**PP_1845 – Enoyl-CoA hydratase/isomerase family protein in Pseudomonas putida [Q88LT2]**

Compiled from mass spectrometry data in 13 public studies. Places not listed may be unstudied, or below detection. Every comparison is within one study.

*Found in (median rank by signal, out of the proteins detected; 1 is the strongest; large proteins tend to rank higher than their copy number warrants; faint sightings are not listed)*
- cultured cells — #560 of 2000 (13 studies, middle half 450 to 660)

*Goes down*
- acetate-evolved clone vs parental strain, both grown in 100 mM acetate — genome-reduced Pseudomonas putida KT2440 SEM1.4 cells grown on acetate minimal medium — 1.6× (n=4)
- gacA E197K and fabB L77P double mutant vs parental strain, both grown in 100 mM acetate — genome-reduced Pseudomonas putida KT2440 SEM1.4 cells grown on acetate minimal medium — 1.5× (n=4)